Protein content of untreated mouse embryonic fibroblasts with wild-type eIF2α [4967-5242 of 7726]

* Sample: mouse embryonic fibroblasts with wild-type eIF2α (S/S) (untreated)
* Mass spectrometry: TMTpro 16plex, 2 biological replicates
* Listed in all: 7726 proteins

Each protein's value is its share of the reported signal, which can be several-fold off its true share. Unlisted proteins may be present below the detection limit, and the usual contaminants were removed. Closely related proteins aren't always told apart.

* Nsmaf Protein FAN [O35242] [25 ppm]
* Mrpl18 Large ribosomal subunit protein uL18m [Q9CQL5] [25 ppm]
* Ppp1r13b Apoptosis-stimulating of p53 protein 1 [Q62415] [25 ppm]
* Kdm5a Lysine-specific demethylase 5A [Q3UXZ9] [25 ppm]
* Nol3 Nucleolar protein 3 [Q9D1X0] [25 ppm]
* Frmd4a FERM domain-containing protein 4A [Q8BIE6] [25 ppm]
* Gpam Glycerol-3-phosphate acyltransferase 1, mitochondrial [Q61586] [25 ppm]
* Katnal1 Katanin p60 ATPase-containing subunit A-like 1 [Q8K0T4] [25 ppm]
* Cd151 CD151 antigen [O35566] [25 ppm]
* Glb1 Beta-galactosidase [P23780] [25 ppm]
* Chtf8 Chromosome transmission fidelity protein 8 homolog [P0CG15] [25 ppm]
* Ntpcr Cancer-related nucleoside-triphosphatase homolog [Q9CQA9] [25 ppm]
* Epn1 Epsin-1 [Q80VP1] [25 ppm]
* Ptp4a1 Protein tyrosine phosphatase type IVA 1 [Q63739] [25 ppm]
* Kansl3 KAT8 regulatory NSL complex subunit 3 [A2RSY1] [25 ppm]
* Ift52 Intraflagellar transport protein 52 homolog [Q62559] [25 ppm]
* Cdk16 Cyclin-dependent kinase 16 [Q04735] [25 ppm]
* Glrx Glutaredoxin-1 [Q9QUH0] [25 ppm]
* Ereg Proepiregulin [Q61521] [25 ppm]
* Ghdc GH3 domain-containing protein [Q99J23] [25 ppm]
* Pithd1 PITH domain-containing protein 1 [Q8BWR2] [25 ppm]
* Irf3 Interferon regulatory factor 3 [P70671] [25 ppm]
* Mien1 Migration and invasion enhancer 1 [Q9CQ86] [25 ppm]
* Aagab Alpha- and gamma-adaptin-binding protein p34 [Q8R2R3] [25 ppm]
* Coq3 Ubiquinone biosynthesis O-methyltransferase, mitochondrial [Q8BMS4] [25 ppm]
* Ddx11 ATP-dependent DNA helicase DDX11 [Q6AXC6] [25 ppm]
* Tlr2 Toll-like receptor 2 [Q9QUN7] [24 ppm]
* Med6 Mediator of RNA polymerase II transcription subunit 6 [Q921D4] [24 ppm]
* Gorab RAB6-interacting golgin [Q8BRM2] [24 ppm]
* Ndufb7 NADH dehydrogenase [ubiquinone] 1 beta subcomplex subunit 7 [Q9CR61] [24 ppm]
* Acss2 Acetyl-coenzyme A synthetase, cytoplasmic [Q9QXG4] [24 ppm]
* Snrnp27 U4/U6.U5 small nuclear ribonucleoprotein 27 kDa protein [Q8K194] [24 ppm]
* Cmc1 COX assembly mitochondrial protein homolog [Q9CPZ8] [24 ppm]
* Armcx2 Armadillo repeat-containing X-linked protein 2 [Q6A058] [24 ppm]
* Pimreg Protein PIMREG [Q8BFY7] [24 ppm]
* Tp53rkb EKC/KEOPS complex subunit Tp53rkb [Q99PW4] [24 ppm]
* Dhcr24 Delta(24)-sterol reductase [Q8VCH6] [24 ppm]
* Dop1a Protein DOP1A [Q8BL99] [24 ppm]
* Egln1 Egl nine homolog 1 [Q91YE3] [24 ppm]
* Pdrg1 p53 and DNA damage-regulated protein 1 [P59048] [24 ppm]
* B3glct Beta-1,3-glucosyltransferase [Q8BHT6] [24 ppm]
* Cdc45 Cell division control protein 45 homolog [Q9Z1X9] [24 ppm]
* Cdr2 Cerebellar degeneration-related protein 2 [P97817] [24 ppm]
* Pgghg Protein-glucosylgalactosylhydroxylysine glucosidase [Q8BP56] [24 ppm]
* Npat Protein NPAT [Q8BMA5] [24 ppm]
* Kdm1b Lysine-specific histone demethylase 1B [Q8CIG3] [24 ppm]
* Slit2 Slit homolog 2 protein [Q9R1B9] [24 ppm]
* Klc4 Kinesin light chain 4 [Q9DBS5] [24 ppm]
* Mms22l Protein MMS22-like [B1AUR6] [24 ppm]
* Cdca7 Cell division cycle-associated protein 7 [Q9D0M2] [24 ppm]
* Cdc20 Cell division cycle protein 20 homolog [Q9JJ66] [24 ppm]
* Ggact Gamma-glutamylaminecyclotransferase [Q923B0] [24 ppm]
* Rpl22l1 Ribosomal protein eL22-like 1 [Q9D7S7] [24 ppm]
* Ccm2 Cerebral cavernous malformations protein 2 homolog [Q8K2Y9] [24 ppm]
* Nusap1 Nucleolar and spindle-associated protein 1 [Q9ERH4] [24 ppm]
* Pigu GPI-anchor transamidase component PIGU [Q8K358] [24 ppm]
* Ttc39c Tetratricopeptide repeat protein 39C [Q8VE09] [24 ppm]
* Sirt6 NAD-dependent protein deacylase sirtuin-6 [P59941] [24 ppm]
* Tram1 Translocating chain-associated membrane protein 1 [Q91V04] [24 ppm]
* Mastl Serine/threonine-protein kinase greatwall [Q8C0P0] [24 ppm]
* Lrch2 Leucine-rich repeat and calponin homology domain-containing protein 2 [Q3UMG5] [24 ppm]
* Nufip1 FMR1-interacting protein NUFIP1 [Q9QXX8] [24 ppm]
* Stom Stomatin [P54116] [24 ppm]
* Polr2l DNA-directed RNA polymerases I, II, and III subunit RPABC5 [P62876] [24 ppm]
* Blm RecQ-like DNA helicase BLM [O88700] [24 ppm]
* Rab5b Ras-related protein Rab-5B [P61021] [24 ppm]
* Ptpn13 Tyrosine-protein phosphatase non-receptor type 13 [Q64512] [24 ppm]
* Selenok Selenoprotein K [Q9JLJ1] [24 ppm]
* Bap1 Ubiquitin carboxyl-terminal hydrolase BAP1 [Q99PU7] [24 ppm]
* Trit1 tRNA dimethylallyltransferase [Q80UN9] [24 ppm]
* Ibtk Inhibitor of Bruton tyrosine kinase [Q6ZPR6] [24 ppm]
* Jak2 Tyrosine-protein kinase JAK2 [Q62120] [24 ppm]
* Kiaa0319l Dyslexia-associated protein KIAA0319-like protein [Q8K135] [24 ppm]
* Mdp1 Magnesium-dependent phosphatase 1 [Q9D967] [24 ppm]
* Pcbp4 Poly(rC)-binding protein 4 [P57724] [24 ppm]
* Plpp6 Polyisoprenoid diphosphate/phosphate phosphohydrolase PLPP6 [Q9D4F2] [24 ppm]
* Stx17 Syntaxin-17 [Q9D0I4] [24 ppm]
* Anapc13 Anaphase-promoting complex subunit 13 [Q8R034] [24 ppm]
* Arhgap11a Rho GTPase-activating protein 11A [Q80Y19] [24 ppm]
* Sap130 Histone deacetylase complex subunit SAP130 [Q8BIH0] [24 ppm]
* Tgfb2 Transforming growth factor beta-2 proprotein [P27090] [24 ppm]
* Commd4 COMM domain-containing protein 4 [Q9CQ02] [24 ppm]
* Khdc4 KH homology domain-containing protein 4 [Q3TCX3] [24 ppm]
* Gstcd Glutathione S-transferase C-terminal domain-containing protein [Q5RL51] [24 ppm]
* Ska2 SKA complex subunit 2 [Q9CR46] [24 ppm]
* L3mbtl2 Lethal(3)malignant brain tumor-like protein 2 [P59178] [24 ppm]
* Uqcc2 Ubiquinol-cytochrome c reductase complex assembly factor 2 [Q9CQY6] [24 ppm]
* Pias1 E3 SUMO-protein ligase PIAS1 [O88907] [23 ppm]
* Wdr91 WD repeat-containing protein 91 [Q7TMQ7] [23 ppm]
* Mbd1 Methyl-CpG-binding domain protein 1 [Q9Z2E2] [23 ppm]
* Pop4 Ribonuclease P protein subunit p29 [Q9CR08] [23 ppm]
* Etnk1 Ethanolamine kinase 1 [Q9D4V0] [23 ppm]
* Nagk N-acetyl-D-glucosamine kinase [Q9QZ08] [23 ppm]
* Ddrgk1 DDRGK domain-containing protein 1 [Q80WW9] [23 ppm]
* P2rx4 P2X purinoceptor 4 [Q9JJX6] [23 ppm]
* Dym Dymeclin [Q8CHY3] [23 ppm]
* Numbl Numb-like protein [O08919] [23 ppm]
* Gabpb2 GA-binding protein subunit beta-2 [P81069] [23 ppm]
* Bckdhb 2-oxoisovalerate dehydrogenase subunit beta, mitochondrial [Q6P3A8] [23 ppm]
* Mettl9 Protein-L-histidine N-pros-methyltransferase [Q9EPL4] [23 ppm]
* Caap1 Caspase activity and apoptosis inhibitor 1 [Q8VDY9] [23 ppm]
* Slc20a1 Sodium-dependent phosphate transporter 1 [Q61609] [23 ppm]
* Isg20 Interferon-stimulated gene 20 kDa protein [Q9JL16] [23 ppm]
* Mlst8 Target of rapamycin complex subunit LST8 [Q9DCJ1] [23 ppm]
* Cldnd1 Claudin domain-containing protein 1 [Q9CQX5] [23 ppm]
* Ccdc85c Coiled-coil domain-containing protein 85C [E9Q6B2] [23 ppm]
* Kcmf1 E3 ubiquitin-protein ligase KCMF1 [Q80UY2] [23 ppm]
* Fbxw11 F-box/WD repeat-containing protein 11 [Q5SRY7] [23 ppm]
* Znhit3 Zinc finger HIT domain-containing protein 3 [Q9CQK1] [23 ppm]
* Cdh13 Cadherin-13 [Q9WTR5] [23 ppm]
* Uckl1 Uridine-cytidine kinase-like 1 [Q91YL3] [23 ppm]
* Pbx1/Pbx3 Pre-B-cell leukemia transcription factor 1 [P41778] [23 ppm]
* Tmem11 Transmembrane protein 11, mitochondrial [Q8BK08] [23 ppm]
* Nsun6 tRNA (cytosine(72)-C(5))-methyltransferase NSUN6 [Q7TS68] [23 ppm]
* Taf10 Transcription initiation factor TFIID subunit 10 [Q8K0H5] [23 ppm]
* Efnb2 Ephrin-B2 [P52800] [23 ppm]
* Pou2f1 POU domain, class 2, transcription factor 1 [P25425] [23 ppm]
* Ice1 Little elongation complex subunit 1 [E9Q286] [23 ppm]
* Med18 Mediator of RNA polymerase II transcription subunit 18 [Q9CZ82] [23 ppm]
* Nsmce4a Non-structural maintenance of chromosomes element 4 [G3XA30] [23 ppm]
* Mmab Corrinoid adenosyltransferase MMAB [Q9D273] [23 ppm]
* Rcbtb2 RCC1 and BTB domain-containing protein 2 [Q99LJ7] [23 ppm]
* Dync2li1 Cytoplasmic dynein 2 light intermediate chain 1 [Q8K0T2] [23 ppm]
* Phka2 Phosphorylase b kinase regulatory subunit alpha, liver isoform [Q8BWJ3] [23 ppm]
* Lsm1 U6 snRNA-associated Sm-like protein LSm1 [Q8VC85] [23 ppm]
* Rapgef1 CRK SH3-binding GNRP [Q91ZZ2] [23 ppm]
* Wbp2 WW domain-binding protein 2 [P97765] [23 ppm]
* Vamp2 Vesicle-associated membrane protein 2 [P63044] [23 ppm]
* Oxsm 3-oxoacyl-[acyl-carrier-protein] synthase, mitochondrial [Q9D404] [23 ppm]
* Dlgap4 Disks large-associated protein 4 [B1AZP2] [23 ppm]
* Arhgap23 Rho GTPase-activating protein 23 [Q69ZH9] [23 ppm]
* Cog5 Conserved oligomeric Golgi complex subunit 5 [Q8C0L8] [23 ppm]
* Fancd2 Fanconi anemia group D2 protein homolog [Q80V62] [23 ppm]
* Klc3 Kinesin light chain 3 [Q91W40] [23 ppm]
* Rnf13 E3 ubiquitin-protein ligase RNF13 [O54965] [23 ppm]
* Mettl14 N(6)-adenosine-methyltransferase non-catalytic subunit METTL14 [Q3UIK4] [23 ppm]
* Sdhaf4 Succinate dehydrogenase assembly factor 4, mitochondrial [Q8BTE0] [23 ppm]
* Rbm20 RNA-binding protein 20 [Q3UQS8] [23 ppm]
* Klhl26 Kelch-like protein 26 [Q8BGY4] [23 ppm]
* Rpp38 Ribonuclease P protein subunit p38 [Q80UU2] [23 ppm]
* Trim26 Tripartite motif-containing protein 26 [Q99PN3] [23 ppm]
* Papss2 Bifunctional 3'-phosphoadenosine 5'-phosphosulfate synthase 2 [O88428] [23 ppm]
* Slc39a7 Zinc transporter SLC39A7 [Q31125] [23 ppm]
* Triap1 TP53-regulated inhibitor of apoptosis 1 [Q9D8Z2] [23 ppm]
* Tex2 Testis-expressed protein 2 [Q6ZPJ0] [23 ppm]
* Cdc26 Anaphase-promoting complex subunit CDC26 [Q99JP4] [23 ppm]
* Zfp36l2 mRNA decay activator protein ZFP36L2 [P23949] [23 ppm]
* Rab3a Ras-related protein Rab-3A [P63011] [23 ppm]
* Znf385a Zinc finger protein 385A [Q8VD12] [23 ppm]
* Pigx GPI alpha-1,4-mannosyltransferase I, stabilizing subunit [Q99LV7] [23 ppm]
* Tbc1d4 TBC1 domain family member 4 [Q8BYJ6] [23 ppm]
* Slc12a9 Solute carrier family 12 member 9 [Q99MR3] [23 ppm]
* Retreg2 Reticulophagy regulator 2 [Q6NS82] [23 ppm]
* Cabin1 Calcineurin-binding protein cabin-1 [G3X8Q1] [23 ppm]
* Q8C3W1 Uncharacterized protein C1orf198 homolog [23 ppm]
* Nup42 Nucleoporin NUP42 [Q8CIC2] [23 ppm]
* Pcyt1b Choline-phosphate cytidylyltransferase B [Q811Q9] [22 ppm]
* Pggt1b Geranylgeranyl transferase type-1 subunit beta [Q8BUY9] [22 ppm]
* Kifc3 Kinesin-like protein KIFC3 [O35231] [22 ppm]
* Oxr1 Oxidation resistance protein 1 [Q4KMM3] [22 ppm]
* Ttc38 Tetratricopeptide repeat protein 38 [A3KMP2] [22 ppm]
* Rab11fip1 Rab11 family-interacting protein 1 [Q9D620] [22 ppm]
* Dusp12 Dual specificity protein phosphatase 12 [Q9D0T2] [22 ppm]
* Kat2a Histone acetyltransferase KAT2A [Q9JHD2] [22 ppm]
* Mcrip1 Mapk-regulated corepressor-interacting protein 1 [Q3UGS4] [22 ppm]
* Ube2a Ubiquitin-conjugating enzyme E2 A [Q9Z255] [22 ppm]
* Wdr55 WD repeat-containing protein 55 [Q9CX97] [22 ppm]
* Rbm7 RNA-binding protein 7 [Q9CQT2] [22 ppm]
* Taok2 Serine/threonine-protein kinase TAO2 [Q6ZQ29] [22 ppm]
* Lsm7 U6 snRNA-associated Sm-like protein LSm7 [Q9CQQ8] [22 ppm]
* Usf2 Upstream stimulatory factor 2 [Q64705] [22 ppm]
* Sike1 Suppressor of IKBKE 1 [Q9CPR7] [22 ppm]
* Crocc Rootletin [Q8CJ40] [22 ppm]
* Ndufb9 NADH dehydrogenase [ubiquinone] 1 beta subcomplex subunit 9 [Q9CQJ8] [22 ppm]
* D17h6s53e Uncharacterized protein C6orf47 homolog [Q9Z1R4] [22 ppm]
* Wrn Bifunctional 3'-5' exonuclease/ATP-dependent helicase WRN [O09053] [22 ppm]
* Ift70a1 Intraflagellar transport protein 70A1 [Q99J38] [22 ppm]
* Ndufb3 NADH dehydrogenase [ubiquinone] 1 beta subcomplex subunit 3 [Q9CQZ6] [22 ppm]
* Nanp N-acylneuraminate-9-phosphatase [Q9CPT3] [22 ppm]
* Cbfa2t2 Protein CBFA2T2 [O70374] [22 ppm]
* Lrp8 Low-density lipoprotein receptor-related protein 8 [Q924X6] [22 ppm]
* Rmnd5a E3 ubiquitin-protein ligase RMND5A [Q80YQ8] [22 ppm]
* Slc39a14 Metal cation symporter ZIP14 [Q75N73] [22 ppm]
* Yif1a Protein YIF1A [Q91XB7] [22 ppm]
* Mthfd2l Bifunctional methylenetetrahydrofolate dehydrogenase/cyclohydrolase 2, mitochondrial [D3YZG8] [22 ppm]
* Cks2 Cyclin-dependent kinases regulatory subunit 2 [P56390] [22 ppm]
* Dnajc17 DnaJ homolog subfamily C member 17 [Q91WT4] [22 ppm]
* Arhgap21 Rho GTPase-activating protein 21 [Q6DFV3] [22 ppm]
* Taf5l TAF5-like RNA polymerase II p300/CBP-associated factor-associated factor 65 kDa subunit 5L [Q91WQ5] [22 ppm]
* Sco2 Protein SCO2 homolog, mitochondrial [Q8VCL2] [22 ppm]
* Wdr83 WD repeat domain-containing protein 83 [Q9DAJ4] [22 ppm]
* Entpd5 Ectonucleoside triphosphate diphosphohydrolase 5 [Q9WUZ9] [22 ppm]
* Nectin2 Ig-like domain-containing protein [Q3TZU9] [22 ppm]
* Ube2j2 Ubiquitin-conjugating enzyme E2 J2 [Q6P073] [22 ppm]
* Atp2b4 Plasma membrane calcium-transporting ATPase 4 [Q6Q477] [22 ppm]
* Sec22a Vesicle-trafficking protein SEC22a [Q8BH47] [22 ppm]
* Sts Steryl-sulfatase [P50427] [22 ppm]
* Derl1 Derlin-1 [Q99J56] [22 ppm]
* Ctif CBP80/20-dependent translation initiation factor [E9Q1U6] [22 ppm]
* Tatdn1 Deoxyribonuclease TATDN1 [Q6P8M1] [22 ppm]
* Sypl1 Synaptophysin-like protein 1 [O09117] [22 ppm]
* Hus1 Checkpoint protein HUS1 [Q8BQY8] [22 ppm]
* Map4k3 Mitogen-activated protein kinase kinase kinase kinase 3 [Q99JP0] [22 ppm]
* Haus8 HAUS augmin-like complex subunit 8 [Q99L00] [22 ppm]
* Tlk2 Serine/threonine-protein kinase tousled-like 2 [O55047] [22 ppm]
* Nudt19 Acyl-coenzyme A diphosphatase NUDT19 [P11930] [22 ppm]
* Gtf2h4 General transcription factor IIH subunit 4 [O70422] [22 ppm]
* Elf1 ETS-related transcription factor Elf-1 [Q60775] [22 ppm]
* Foxj3 Forkhead box protein J3 [Q8BUR3] [22 ppm]
* Fastkd5 FAST kinase domain-containing protein 5, mitochondrial [Q7TMV3] [22 ppm]
* Ift140 Intraflagellar transport protein 140 homolog [E9PY46] [22 ppm]
* Evc EvC complex member EVC [P57680] [22 ppm]
* Rab33b Ras-related protein Rab-33B [O35963] [22 ppm]
* Aen Apoptosis-enhancing nuclease [Q9CZI9] [22 ppm]
* Tnfrsf10b Tumor necrosis factor receptor superfamily member 10B [Q9QZM4] [22 ppm]
* Il1rn Interleukin-1 receptor antagonist protein [P25085] [22 ppm]
* Nsmce3 Non-structural maintenance of chromosomes element 3 homolog [Q9CPR8] [22 ppm]
* Grb14 Growth factor receptor-bound protein 14 [Q9JLM9] [22 ppm]
* Hsf1 Heat shock factor protein 1 [P38532] [22 ppm]
* Pknox1 Homeobox protein PKNOX1 [O70477] [22 ppm]
* Ints12 Integrator complex subunit 12 [Q9D168] [22 ppm]
* Nexn Nexilin alpha [G4W8R2] [22 ppm]
* Cstf2t Cleavage stimulation factor subunit 2 tau variant [Q8C7E9] [22 ppm]
* Apaf1 Apoptotic protease-activating factor 1 [O88879] [22 ppm]
* Pot1 Protection of telomeres protein 1 [Q91WC1] [22 ppm]
* Rgl3 Ral guanine nucleotide dissociation stimulator-like 3 [Q3UYI5] [22 ppm]
* Tep1 Telomerase protein component 1 [P97499] [22 ppm]
* Dennd1a DENN domain-containing protein 1A [Q8K382] [22 ppm]
* Man2c1 Alpha-mannosidase 2C1 [Q91W89] [22 ppm]
* Atn1 Atrophin-1 [O35126] [22 ppm]
* Pdlim2 PDZ and LIM domain protein 2 [Q8R1G6] [22 ppm]
* Polr2k DNA-directed RNA polymerases I, II, and III subunit RPABC4 [Q63871] [22 ppm]
* Tmem126a Transmembrane protein 126A [Q9D8Y1] [22 ppm]
* Cep83 Centrosomal protein of 83 kDa [Q9D5R3] [22 ppm]
* Clcn5 H(+)/Cl(-) exchange transporter 5 [Q9WVD4] [22 ppm]
* Rab8a Ras-related protein Rab-8A [P55258] [22 ppm]
* Rad17 Cell cycle checkpoint protein RAD17 [Q6NXW6] [21 ppm]
* Kiaa2013 Uncharacterized protein KIAA2013 [Q91X21] [21 ppm]
* Mrps17 Small ribosomal subunit protein uS17m [Q9CQE3] [21 ppm]
* Ndufa11 NADH dehydrogenase [ubiquinone] 1 alpha subcomplex subunit 11 [Q9D8B4] [21 ppm]
* Fez2 Fasciculation and elongation protein zeta-2 [Q6TYB5] [21 ppm]
* Nras GTPase NRas [P08556] [21 ppm]
* Hid1 Protein HID1 [Q8R1F6] [21 ppm]
* Selenot Thioredoxin reductase-like selenoprotein T [P62342] [21 ppm]
* Papolg Poly(A) polymerase gamma [Q6PCL9] [21 ppm]
* Ckap2l Cytoskeleton-associated protein 2-like [Q7TS74] [21 ppm]
* Dync2h1 Cytoplasmic dynein 2 heavy chain 1 [Q45VK7] [21 ppm]
* Rint1 RAD50-interacting protein 1 [Q8BZ36] [21 ppm]
* Foxp4 Forkhead box protein P4 [Q9DBY0] [21 ppm]
* Dnase2 Deoxyribonuclease-2-alpha [P56542] [21 ppm]
* Gigyf1 GRB10-interacting GYF protein 1 [Q99MR1] [21 ppm]
* Rpf1 Ribosome production factor 1 [Q7TND5] [21 ppm]
* Sapcd2 Suppressor APC domain-containing protein 2 [Q9D818] [21 ppm]
* Cyp4f16 Uncharacterized protein [Q9D793] [21 ppm]
* Rufy3 RUN and FYVE domain containing 3 [A0A0G2JFT8] [21 ppm]
* Fzd2 Frizzled-2 [Q9JIP6] [21 ppm]
* Trub1 Pseudouridylate synthase TRUB1 [Q8C0D0] [21 ppm]
* Pcbd2 Pterin-4-alpha-carbinolamine dehydratase 2 [Q9CZL5] [21 ppm]
* Dvl3 Segment polarity protein dishevelled homolog DVL-3 [Q61062] [21 ppm]
* Mrpl42 Large ribosomal subunit protein mL42 [Q9CPV3] [21 ppm]
* Timm29 Mitochondrial import inner membrane translocase subunit Tim29 [Q8BGX2] [21 ppm]
* Gga3 ADP-ribosylation factor-binding protein GGA3 [Q8BMI3] [21 ppm]
* Gpr39 G-protein coupled receptor 39 [Q5U431] [21 ppm]
* Chchd7 Coiled-coil-helix-coiled-coil-helix domain-containing protein 7 [Q8K2Q5] [21 ppm]
* Abt1 Activator of basal transcription 1 [Q9QYL7] [21 ppm]
* Rab4b Ras-related protein Rab-4B [Q91ZR1] [21 ppm]
* Ticrr Treslin [Q8BQ33] [21 ppm]
* Ube2e1 Ubiquitin-conjugating enzyme E2 E1 [P52482] [21 ppm]
* Ccdc167 Coiled-coil domain-containing protein 167 [Q9D162] [21 ppm]
* Pip5k1c Phosphatidylinositol 4-phosphate 5-kinase type-1 gamma [O70161] [21 ppm]
* Tsen54 tRNA-splicing endonuclease subunit Sen54 [Q8C2A2] [21 ppm]
* Slc25a17 Peroxisomal membrane protein PMP34 [O70579] [21 ppm]
* Snapin SNARE-associated protein Snapin [Q9Z266] [21 ppm]
* Gps2 G protein pathway suppressor 2 [Q921N8] [21 ppm]
* Shprh E3 ubiquitin-protein ligase SHPRH [Q7TPQ3] [21 ppm]
* Sec61b Protein transport protein Sec61 subunit beta [Q9CQS8] [21 ppm]